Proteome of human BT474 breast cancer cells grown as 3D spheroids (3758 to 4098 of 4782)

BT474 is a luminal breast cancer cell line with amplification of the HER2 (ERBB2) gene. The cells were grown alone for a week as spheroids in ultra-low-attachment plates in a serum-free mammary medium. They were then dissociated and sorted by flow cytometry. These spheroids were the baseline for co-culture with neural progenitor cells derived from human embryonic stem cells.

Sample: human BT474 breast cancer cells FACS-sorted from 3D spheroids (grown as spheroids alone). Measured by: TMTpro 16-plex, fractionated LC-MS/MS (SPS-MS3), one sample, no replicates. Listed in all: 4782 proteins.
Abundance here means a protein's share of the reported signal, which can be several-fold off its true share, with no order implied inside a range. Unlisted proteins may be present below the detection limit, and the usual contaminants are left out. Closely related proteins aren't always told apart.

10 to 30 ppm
- AAGAB [Q6PD74]
- ACBD5 [Q5T8D3]
- ADGRA3 [Q8IWK6]
- AFF4 [Q9UHB7]
- AGAP3 [Q96P47]
- AHCTF1 [Q8WYP5]
- ALKBH5 [Q6P6C2]
- ANAPC10 [Q9UM13]
- ANAPC4 [Q9UJX5]
- ANKRD27 [Q96NW4]
- ANXA9 [O76027]
- AP1S2 [P56377]
- APBA3 [O96018]
- ARHGEF10 [O15013]
- ARHGEF18 [Q6ZSZ5]
- ARIH2 [O95376]
- ARMC9 [Q7Z3E5]
- ARR3 [P36575]
- ASB6 [Q9NWX5]
- ATF1 [P18846]
- ATOX1 [O00244]
- AUH [Q13825]
- BCR [P11274]
- BIN3 [Q9NQY0]
- BLOC1S3 [Q6QNY0]
- BLOC1S4 [Q9NUP1]
- BPGM [P07738]
- BSG [P35613]
- BTD [P43251]
- C15orf40 [Q8WUR7]
- C1orf198 [Q9H425]
- C8orf33 [Q9H7E9]
- C9orf78 [Q9NZ63]
- CABIN1 [Q9Y6J0]
- CARNMT1 [Q8N4J0]
- CASP9 [P55211]
- CAVIN2 [O95810]
- CBX8 [Q9HC52]
- CCDC137 [Q6PK04]
- CD81 [P60033]
- CDC40 [O60508]
- CENPP [Q6IPU0]
- CHCHD2P9 [Q5T1J5]
- CHID1 [Q9BWS9]
- CIZ1 [Q9ULV3]
- CLP1 [Q92989]
- COL4A2 [P08572]
- COPS7B [Q9H9Q2]
- CPEB2 [Q7Z5Q1]
- CROT [Q9UKG9]
- CRYL1 [Q9Y2S2]
- CTCF [P49711]
- CTNND2 [Q9UQB3]
- CTU2 [Q2VPK5]
- CUL7 [Q14999]
- CXorf38 [Q8TB03]
- CYB5R1 [Q9UHQ9]
- CYTH1 [Q15438]
- DDA1 [Q9BW61]
- DDRGK1 [Q96HY6]
- DDX51 [Q8N8A6]
- DHX35 [Q9H5Z1]
- DIABLO [Q9NR28]
- DMAC2L [Q99766]
- DNTTIP2 [Q5QJE6]
- DTX3L [Q8TDB6]
- DUS3L [Q96G46]
- DUSP23 [Q9BVJ7]
- DYNC2I2 [Q96EX3]
- EED [O75530]
- EIPR1 [Q53HC9]
- ELMO3 [Q96BJ8]
- EP400 [Q96L91]
- EPDR1 [Q9UM22]
- EPHX2 [P34913]
- ERCC6L [Q2NKX8]
- ERLEC1 [Q96DZ1]
- F11R [Q9Y624]
- FABP3 [P05413]
- FAM83D [Q9H4H8]
- FASTKD2 [Q9NYY8]
- FBXO3 [Q9UK99]
- FCHSD1 [Q86WN1]
- FCSK [Q8N0W3]
- FEM1B [Q9UK73]
- FHIP1A [Q05DH4]
- FKBP8 [Q14318]
- FLYWCH2 [Q96CP2]
- GALNS [P34059]
- GALT [P07902]
- GCFC2 [P16383]
- GCLM [P48507]
- GCSH [P23434]
- GINS3 [Q9BRX5]
- GPSM2 [P81274]
- GTF2H2 [Q13888]
- GXYLT1 [Q4G148]
- H1-0 [P07305]
- HAUS3 [Q68CZ6]
- HAUS5 [O94927]
- HAUS6 [Q7Z4H7]
- HDAC6 [Q9UBN7]
- HECTD4 [Q9Y4D8]
- HINT3 [Q9NQE9]
- HMGN1 [P05114]
- HOOK2 [Q96ED9]
- HPS6 [Q86YV9]
- HSD17B8 [Q92506]
- IFIT5 [Q13325]
- IKBIP [Q70UQ0]
- IMPACT [Q9P2X3]
- INO80C [Q6PI98]
- INPP1 [P49441]
- INTS2 [Q9H0H0]
- INTS9 [Q9NV88]
- ISCA2 [Q86U28]
- ISCU [Q9H1K1]
- JUNB [P17275]
- KCNK1 [Q5T5E6]
- KCTD10 [Q9H3F6]
- KHK [P50053]
- KHNYN [O15037]
- KIF23 [Q02241]
- LAMB2 [P55268]
- LIMD1 [Q9UGP4]
- LMBRD1 [Q9NUN5]
- LOXL2 [Q9Y4K0]
- LPP [Q93052]
- LRRC57 [Q8N9N7]
- LSR [Q86X29]
- LY75 [O60449]
- LYAR [Q9NX58]
- LYPLA2 [O95372]
- LYRM7 [Q5U5X0]
- MALT1 [Q9UDY8]
- MAN1A1 [P33908]
- MAP4K5 [Q9Y4K4]
- MAP7D1 [Q3KQU3]
- MARS2 [Q96GW9]
- MAVS [Q7Z434]
- MEF2D [Q14814]
- MELTF [P08582]
- MICU1 [Q9BPX6]
- MIF4GD [A9UHW6]
- MMTAG2 [Q9BU76]
- MRI1 [Q9BV20]
- MRM3 [Q9HC36]
- MRPL23 [Q16540]
- MRPL35 [Q9NZE8]
- MRPS10 [P82664]
- MRPS11 [P82912]
- MRPS14 [O60783]
- MRPS15 [P82914]
- MRPS33 [Q9Y291]
- MSTO1 [Q9BUK6]
- MTMR12 [Q9C0I1]
- MTX3 [Q5HYI7]
- MYO5A [Q9Y4I1]
- N4BP1 [O75113]
- NAF1 [Q96HR8]
- NAXD [Q8IW45]
- NBEAL2 [Q6ZNJ1]
- NDUFS6 [O75380]
- NDUFV2 [P19404]
- NENF [Q9UMX5]
- NFU1 [Q9UMS0]
- NFYC [Q13952]
- NGLY1 [Q96IV0]
- NKRF [O15226]
- NR2C2AP [Q86WQ0]
- NSUN5 [Q96P11]
- NTMT1 [Q9BV86]
- NUB1 [Q9Y5A7]
- NUBP2 [Q9Y5Y2]
- NUP58 [Q9BVL2]
- OPLAH [O14841]
- OSBPL3 [Q9H4L5]
- PANK3 [Q9H999]
- PARP12 [Q9H0J9]
- PCYOX1L [Q8NBM8]
- PGK2 [P07205]
- PHC2 [Q8IXK0]
- PHF6 [Q8IWS0]
- PHKG2 [P15735]
- PHLDB1 [Q86UU1]
- PHYH [O14832]
- PI4K2B [Q8TCG2]
- PIAS3 [Q9Y6X2]
- PIK3C3 [Q8NEB9]
- PLBD1 [Q6P4A8]
- PLEKHG3 [A1L390]
- PLP2 [Q04941]
- PMS2 [P54278]
- POLR2D [O15514]
- POLR2F [P61218]
- POLR3A [O14802]
- POSTN [Q15063]
- PPP1R2B [Q6NXS1]
- PPP2R3C [Q969Q6]
- PRPF39 [Q86UA1]
- PRUNE1 [Q86TP1]
- PTCD1 [O75127]
- PTEN [P60484]
- PTER [Q96BW5]
- PTK7 [Q13308]
- PTPRA [P18433]
- PXDN [Q92626]
- QSOX1 [O00391]
- RABGAP1L [Q5R372]
- RDH13 [Q8NBN7]
- RFC1 [P35251]
- RFK [Q969G6]
- RICTOR [Q6R327]
- RIGI [O95786]
- RIN1 [Q13671]
- RIPK2 [O43353]
- ROBO1 [Q9Y6N7]
- RPIA [P49247]
- RPS27 [P42677]
- RPS6KA4 [O75676]
- RPUSD3 [Q6P087]
- RSRC1 [Q96IZ7]
- RUNDC1 [Q96C34]
- RUNX2 [Q13950]
- SAMD4A [Q9UPU9]
- SBNO1 [A3KN83]
- SCYL3 [Q8IZE3]
- SDF2L1 [Q9HCN8]
- SERPINE1 [P05121]
- SERPINI1 [Q99574]
- SETD1A [O15047]
- SF3B4 [Q15427]
- SGSH [P51688]
- SH2D4A [Q9H788]
- SH3BP2 [P78314]
- SHCBP1 [Q8NEM2]
- SIRT2 [Q8IXJ6]
- SLC12A9 [Q9BXP2]
- SMTN [P53814]
- SNRNP27 [Q8WVK2]
- SNX7 [Q9UNH6]
- SOWAHC [Q53LP3]
- SPART [Q8N0X7]
- SPECC1 [Q5M775]
- SRI [P30626]
- STARD7 [Q9NQZ5]
- STBD1 [O95210]
- STX3 [Q13277]
- SYNJ2 [O15056]
- SYNJ2BP [P57105]
- TAMM41 [Q96BW9]
- TANC2 [Q9HCD6]
- TANGO6 [Q9C0B7]
- TBC1D10A [Q9BXI6]
- TBC1D20 [Q96BZ9]
- TBC1D24 [Q9ULP9]
- THG1L [Q9NWX6]
- THOC6 [Q86W42]
- TLK1 [Q9UKI8]
- TLK2 [Q86UE8]
- TMEM59 [Q9BXS4]
- TMEM87A [Q8NBN3]
- TOE1 [Q96GM8]
- TPRKB [Q9Y3C4]
- TRAPPC8 [Q9Y2L5]
- TRIM4 [Q9C037]
- TRMT11 [Q7Z4G4]
- TSEN2 [Q8NCE0]
- TTPAL [Q9BTX7]
- TUBGCP4 [Q9UGJ1]
- TXNIP [Q9H3M7]
- TXNL4B [Q9NX01]
- UBASH3B [Q8TF42]
- UBE2B [P63146]
- UBE2L6 [O14933]
- UBQLN4 [Q9NRR5]
- UBXN4 [Q92575]
- USP36 [Q9P275]
- UTP25 [Q68CQ4]
- UVSSA [Q2YD98]
- VPS13D [Q5THJ4]
- WDR45B [Q5MNZ6]
- WWP2 [O00308]
- YIPF4 [Q9BSR8]
- YTHDF2 [Q9Y5A9]
- YY1 [P25490]
- ZER1 [Q7Z7L7]
- ZNF217 [O75362]
- ZNF574 [Q6ZN55]
- ZNF706 [Q9Y5V0]
- ZNF830 [Q96NB3]
- ZNF891 [A8MT65]
- ZNG1E [Q5RIA9]

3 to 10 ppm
- AMOTL1 [Q8IY63]
- ARAP1 [Q96P48]
- ARHGAP32 [A7KAX9]
- CARD8 [Q9Y2G2]
- CASP4 [P49662]
- CDR2L [Q86X02]
- CEP97 [Q8IW35]
- CHMP4C [Q96CF2]
- CLCN7 [P51798]
- COL15A1 [P39059]
- DNAJC21 [Q5F1R6]
- ENGASE [Q8NFI3]
- ENPP4 [Q9Y6X5]
- FAM120C [Q9NX05]
- FBXL18 [Q96ME1]
- FBXW11 [Q9UKB1]
- GFER [P55789]
- GTF2E2 [P29084]
- HPF1 [Q9NWY4]
- INTS1 [Q8N201]
- INTS11 [Q5TA45]
- IPO13 [O94829]
- KDM4A [O75164]
- LIMCH1 [Q9UPQ0]
- MAP2K3 [P46734]
- MBOAT7 [Q96N66]
- MFGE8 [Q08431]
- MINDY3 [Q9H8M7]
- MORC3 [Q14149]
- MYO9B [Q13459]
- NCSTN [Q92542]
- NMRAL1 [Q9HBL8]
- OTUD4 [Q01804]
- PIK3C2B [O00750]
- PLAT [P00750]
- PPP1R10 [Q96QC0]
- PRPF40B [Q6NWY9]
- R3HDM1 [Q15032]
- RAB23 [Q9ULC3]
- RRP12 [Q5JTH9]
- SEC14L1 [Q92503]
- SENP3 [Q9H4L4]
- TGFB1I1 [O43294]
- TNFAIP8 [O95379]
- TNRC6B [Q9UPQ9]
- ZFC3H1 [O60293]
- ZMYM3 [Q14202]
- ZNF346 [Q9UL40]